# PE O-42:7

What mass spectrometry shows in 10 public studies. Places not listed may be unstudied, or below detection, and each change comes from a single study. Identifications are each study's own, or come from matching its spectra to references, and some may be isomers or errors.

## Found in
  blood plasma (Homo sapiens) [2 studies]
  liver (Mus musculus) [2 studies]
  A375 cells (Homo sapiens) [1 study]
  RCC4 cells (Homo sapiens) [1 study]
  epididymal adipose tissue (Mus musculus) [1 study]
  cerebral cortex (Mus musculus) [1 study]
  skeletal muscle (Mus musculus) [1 study]
  heart (Mus musculus) [1 study]
  white adipose tissue (Mus musculus) [1 study]

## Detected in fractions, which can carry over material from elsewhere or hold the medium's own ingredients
  skeletal muscle, mitochondria (Mus musculus) [1 study]

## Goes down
  aged (112 weeks) vs young (8 weeks), in cerebral cortex of male C57BL/6J mice: 1.5× (n=5)
  R92W-TnT mutant vs control, in hearts of mice: 1.7× (n=8)
  aged (112 weeks) vs young (8 weeks), in liver of male C57BL/6J mice: 1.6× (n=5)